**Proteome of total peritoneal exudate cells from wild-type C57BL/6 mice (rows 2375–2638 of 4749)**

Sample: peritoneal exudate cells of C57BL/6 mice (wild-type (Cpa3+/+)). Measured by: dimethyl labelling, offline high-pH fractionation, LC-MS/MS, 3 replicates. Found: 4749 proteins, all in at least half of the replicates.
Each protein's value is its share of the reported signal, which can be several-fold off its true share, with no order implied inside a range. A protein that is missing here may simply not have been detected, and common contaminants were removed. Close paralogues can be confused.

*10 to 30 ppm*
Gene,Protein
A430005L14Rik,UPF0688 protein C1orf174 homolog
Abcd1,ATP-binding cassette sub-family D member 1
Abracl,Costars family protein ABRACL
Acss1,"Acetyl-coenzyme A synthetase 2-like, mitochondrial"
Adam9,Disintegrin and metalloproteinase domain-containing protein 9
Ado,2-aminoethanethiol dioxygenase
Aif1,Allograft inflammatory factor 1
Aifm2,Ferroptosis suppressor protein 1
Akna,Microtubule organization protein AKNA
Aldh18a1,Delta-1-pyrroline-5-carboxylate synthase
Aldh1a2,Retinal dehydrogenase 2
Ano6,Anoctamin-6
Apoh,Beta-2-glycoprotein 1
Arfgap1,ADP-ribosylation factor GTPase-activating protein 1
Arfgef2,Brefeldin A-inhibited guanine nucleotide-exchange protein 2
Arglu1,Arginine and glutamate-rich protein 1
Arhgap9,Rho GTPase activating protein 9
Arhgef18,Rho guanine nucleotide exchange factor 18
Arhgef7,Rho guanine nucleotide exchange factor 7
Arih1,E3 ubiquitin-protein ligase ARIH1
Armc8,Armadillo repeat-containing protein 8
Asap1,"Arf-GAP with SH3 domain, ANK repeat and PH domain-containing protein 1"
Asrgl1,Isoaspartyl peptidase/L-asparaginase
Atp11c,Phospholipid-transporting ATPase 11C
Atxn3,Ataxin-3
Auh,"Methylglutaconyl-CoA hydratase, mitochondrial"
Bcl2l13,Bcl-2-like protein 13
Bles03,UPF0696 protein C11orf68 homolog
Bloc1s1,Biogenesis of lysosome-related organelles complex 1 subunit 1
Bmp2k,BMP-2-inducible protein kinase
Bop1,Ribosome biogenesis protein BOP1
Bpgm,Bisphosphoglycerate mutase
Brox,BRO1 domain-containing protein BROX
Card11,Caspase recruitment domain-containing protein 11
Casq1,Calsequestrin-1
Ccdc6,Coiled-coil domain-containing protein 6
Ccdc90b,"Coiled-coil domain-containing protein 90B, mitochondrial"
Cd79b,B-cell antigen receptor complex-associated protein beta chain
Cdc73,Parafibromin
Cep135,Centrosomal protein of 135 kDa
Cep170,Centrosomal protein of 170 kDa
Cers2,Ceramide synthase 2
Cert1,Ceramide transfer protein
Cetn2,Centrin-2
Chmp1a,Charged multivesicular body protein 1a
Chmp2a,Charged multivesicular body protein 2a
Cmtm6,CKLF-like MARVEL transmembrane domain-containing protein 6
Cnot3,CCR4-NOT transcription complex subunit 3
Cnot9,CCR4-NOT transcription complex subunit 9
Cnpy4,Protein canopy homolog 4
Col4a2,Collagen alpha-2(IV) chain
Commd7,COMM domain-containing protein 7
Cops6,COP9 signalosome complex subunit 6
Crkl,Crk-like protein
Ctnnd1,Catenin delta-1
Ctsg,Cathepsin G
Cutc,Copper homeostasis protein cutC homolog
Dctn3,Dynactin subunit 3
Dctn4,Dynactin subunit 4
Ddah2,Putative hydrolase DDAH2
Ddx3x/D1Pas1,ATP-dependent RNA helicase DDX3X
Denr,Density-regulated protein
Des,Desmin
Dido1,Death-inducer obliterator 1
Dimt1,Dimethyladenosine transferase
Dnah7a,Dynein axonemal heavy chain 7
Dnajb1,DnaJ homolog subfamily B member 1
Dnajc5,DnaJ homolog subfamily C member 5
Dpm1,Dolichol-phosphate mannosyltransferase subunit 1
Dpp9,Dipeptidyl peptidase 9
Ebp,"3-beta-hydroxysteroid-Delta(8),Delta(7)-isomerase"
Eed,Polycomb protein EED
Eefsec,Selenocysteine-specific elongation factor
Eloa,Elongin-A
Emc2,ER membrane protein complex subunit 2
Eml3,Echinoderm microtubule-associated protein-like 3
Epb41l1,Band 4.1-like protein 1
Ermp1,Endoplasmic reticulum metallopeptidase 1
Evi5,Ecotropic viral integration site 5 protein
Exoc2,Exocyst complex component 2
Exosc5,Exosome complex component RRP46
Exosc7,Exosome complex exonuclease RRP42
Exosc9,Exosome complex component RRP45
Fam234a,Protein FAM234A
Fam3c,Protein FAM3C
Fam76b,Protein FAM76B
Fbxo22,F-box only protein 22
Fcrla,Fc receptor-like A
Fga,Fibrinogen alpha chain
Flot1,Flotillin-1
Fmo5,Flavin-containing monooxygenase 5
Fxyd5,FXYD domain-containing ion transport regulator 5
Gaa,Lysosomal alpha-glucosidase
Galnt1,Polypeptide N-acetylgalactosaminyltransferase 1
Galnt7,N-acetylgalactosaminyltransferase 7
Gga2,ADP-ribosylation factor-binding protein GGA2
Gmppa,Mannose-1-phosphate guanylyltransferase regulatory subunit alpha
Golm1,Golgi membrane protein 1
Gorasp1,Golgi reassembly-stacking protein 1
Gosr2,Golgi SNAP receptor complex member 2
Gpsm3,G-protein-signaling modulator 3
Gtf2b,Transcription initiation factor IIB
H2-Ob,"Histocompatibility 2, O region beta locus"
Hacd3,Very-long-chain (3R)-3-hydroxyacyl-CoA dehydratase 3
Hck,Tyrosine-protein kinase HCK
Hibadh,"3-hydroxyisobutyrate dehydrogenase, mitochondrial"
Hmbs,Porphobilinogen deaminase
Hook1,Protein Hook homolog 1
Hrg,Histidine-rich glycoprotein
Hsd17b8,(3R)-3-hydroxyacyl-CoA dehydrogenase
Hspa14,Heat shock 70 kDa protein 14
Htatsf1,17S U2 SnRNP complex component HTATSF1
Ifi207,Interferon activated gene 207
Igbp1,Immunoglobulin-binding protein 1
Igsf6,Immunoglobulin superfamily member 6
Irf4,Interferon regulatory factor 4
Irf5,Interferon regulatory factor 5
Itga4,Integrin alpha-4
Itm2b,Integral membrane protein 2B
Itpa,Inosine triphosphate pyrophosphatase
Itprid2,Protein ITPRID2
Kank2,KN motif and ankyrin repeat domain-containing protein 2
Kat7,Histone acetyltransferase KAT7
Kiaa0513,Uncharacterized protein KIAA0513
Kpna3,Importin subunit alpha-4
Krr1,KRR1 small subunit processome component homolog
Lamc1,Laminin subunit gamma-1
Lemd2,LEM domain-containing protein 2
Lin7c,Protein lin-7 homolog C
Lrba,Lipopolysaccharide-responsive and beige-like anchor protein
Lrrfip2,Leucine-rich repeat flightless-interacting protein 2
Ly86,Lymphocyte antigen 86
Lyrm4,LYR motif-containing protein 4
Macrod1,ADP-ribose glycohydrolase MACROD1
Mad1l1,Mitotic spindle assembly checkpoint protein MAD1
Map7d1,MAP7 domain-containing protein 1
Mccc2,"Methylcrotonoyl-CoA carboxylase beta chain, mitochondrial"
Mcm4,DNA replication licensing factor MCM4
Mcm6,DNA replication licensing factor MCM6
Mcm7,DNA replication licensing factor MCM7
Mcur1,Mitochondrial calcium uniporter regulator 1
Mgl2,Macrophage galactose N-acetyl-galactosamine specific lectin 2
Mien1,Migration and invasion enhancer 1
Mki67,Proliferation marker protein Ki-67
Mob4,MOB-like protein phocein
Mrrf,"Ribosome-recycling factor, mitochondrial"
Mrto4,mRNA turnover protein 4 homolog
Mtr,Methionine synthase
Mtx2,Metaxin-2
Nae1,NEDD8-activating enzyme E1 regulatory subunit
Naxd,ATP-dependent (S)-NAD(P)H-hydrate dehydratase
Nbas,Neuroblastoma amplified sequence
Ndufaf2,NADH dehydrogenase [ubiquinone] 1 alpha subcomplex assembly factor 2
Nedd4,E3 ubiquitin-protein ligase NEDD4
Nek7,Serine/threonine-protein kinase Nek7
Nipbl,Nipped-B-like protein
Nisch,Nischarin
Nln,"Neurolysin, mitochondrial"
Npc1,NPC intracellular cholesterol transporter 1
Nt5c3a,Cytosolic 5'-nucleotidase 3A
Nudcd3,NudC domain-containing protein 3
Nudt2,Bis(5'-nucleosyl)-tetraphosphatase [asymmetrical]
Nup133,Nuclear pore complex protein Nup133
Nup35,Nucleoporin NUP35
Oas1a,2'-5'-oligoadenylate synthase 1A
Oxr1,Oxidation resistance protein 1
Padi2,Protein-arginine deiminase type-2
Paf1,RNA polymerase II-associated factor 1 homolog
Palm,Paralemmin-1
Pcbd2,Pterin-4-alpha-carbinolamine dehydratase 2
Pdcd6,Programmed cell death protein 6
Pgam5,"Serine/threonine-protein phosphatase PGAM5, mitochondrial"
Phax,Phosphorylated adapter RNA export protein
Phf5a,PHD finger-like domain-containing protein 5A
Phip,PH-interacting protein
Piezo1,Piezo-type mechanosensitive ion channel component 1
Pik3ap1,Phosphoinositide 3-kinase adapter protein 1
Pip4k2b,Phosphatidylinositol 5-phosphate 4-kinase type-2 beta
Plaur,Urokinase plasminogen activator surface receptor
Plbd2,Putative phospholipase B-like 2
Plekha2,Pleckstrin homology domain-containing family A member 2
Pls3,Plastin-3
Pltp,Phospholipid transfer protein
Pon3,Serum paraoxonase/lactonase 3
Pou2f2/Pou2f3,"POU domain, class 2, transcription factor 2"
Ppil2,RING-type E3 ubiquitin-protein ligase PPIL2
Ppp1r11,E3 ubiquitin-protein ligase PPP1R11
Ppp2r5d,Serine/threonine-protein phosphatase 2A 56 kDa regulatory subunit
Prex1,"Phosphatidylinositol 3,4,5-trisphosphate-dependent Rac exchanger 1 protein"
Prkar2a,cAMP-dependent protein kinase type II-alpha regulatory subunit
Prorsd1,Prolyl-tRNA synthetase associated domain-containing protein 1
Prpsap1,Phosphoribosyl pyrophosphate synthase-associated protein 1
Psmd10,26S proteasome non-ATPase regulatory subunit 10
Ptpn2,Tyrosine-protein phosphatase non-receptor type 2
Pttg1ip,Pituitary tumor-transforming gene 1 protein-interacting protein
Q91V76,Ester hydrolase C11orf54 homolog
Rab3d,Ras-related protein Rab-3D
Rab9a,Ras-related protein Rab-9A
Rabgap1,Rab GTPase-activating protein 1
Rala,Ras-related protein Ral-A
Rap1gap2,Rap1 GTPase-activating protein 2
Rbm15,RNA-binding protein 15
Reep3,Receptor expression-enhancing protein 3
Rfk,Riboflavin kinase
Rheb,GTP-binding protein Rheb
Rhot1,Mitochondrial Rho GTPase 1
Ric8a,Chaperone Ric-8A
Riok1,Serine/threonine-protein kinase RIO1
Rmdn1,Regulator of microtubule dynamics protein 1
Rnaset2,Ribonuclease T2
Rp2,Protein XRP2
Rpia,Ribose-5-phosphate isomerase
Rprd2,Regulation of nuclear pre-mRNA domain-containing protein 2
Rps6ka4,Ribosomal protein S6 kinase alpha-4
Rragc,Ras-related GTP-binding protein C
Rrp12,RRP12-like protein
Scarb2,Lysosome membrane protein 2
Selenoh,Selenoprotein H
Serpinc1,Antithrombin-III
Sgsh,Heparan N-sulfatase
Skic8,Superkiller complex protein 8
Slu7,Pre-mRNA-splicing factor SLU7
Smndc1,Survival of motor neuron-related-splicing factor 30
Sms,Spermine synthase
Snx4,Sorting nexin-4
Srp19,Signal recognition particle 19 kDa protein
Srpk1,SRSF protein kinase 1
Srsf11,Serine and arginine-rich splicing factor 11
Ss18,Protein SSXT
Ssu72,RNA polymerase II subunit A C-terminal domain phosphatase SSU72
Steap3,Metalloreductase STEAP3
Stk17b,Serine/threonine-protein kinase 17B
Stx3,Syntaxin-3
Synrg,Synergin gamma
Szrd1,SUZ RNA-binding domain-containing
Tax1bp1,Tax1-binding protein 1 homolog
Tbl1xr1,F-box-like/WD repeat-containing protein TBL1XR1
Tcn2,Transcobalamin-2
Tecr,Very-long-chain enoyl-CoA reductase
Tiam2,Rho guanine nucleotide exchange factor TIAM2
Timd4,T-cell immunoglobulin and mucin domain-containing protein 4
Trappc12,Trafficking protein particle complex subunit 12
Trappc4,Trafficking protein particle complex subunit 4
Trip11,Thyroid hormone receptor interactor 11
Tsc22d4,TSC22 domain family protein 4
Tspan14,Tetraspanin-14
Ttc1,Tetratricopeptide repeat protein 1
Uba5,Ubiquitin-like modifier-activating enzyme 5
Ubxn7,UBX domain-containing protein 7
Ufd1,Ubiquitin recognition factor in ER-associated degradation protein 1
Usp15,Ubiquitin carboxyl-terminal hydrolase 15
Usp3,Ubiquitin carboxyl-terminal hydrolase 3
Utp11,Probable U3 small nucleolar RNA-associated protein 11
Vps11,Vacuolar protein sorting-associated protein 11 homolog
Vps26c,Vacuolar protein sorting-associated protein 26C
Wdr11,WD repeat-containing protein 11
Wdr37,WD repeat-containing protein 37
Xpo5,Exportin-5
Ythdf2,YTH domain-containing family protein 2
Zc3h6,Zinc finger CCCH domain-containing protein 6
Zeb2,Zinc finger E-box-binding homeobox 2
Zmynd8,"Zinc finger, MYND-type containing 8"
Znf592,Zinc finger protein 592
Zpr1,Zinc finger protein ZPR1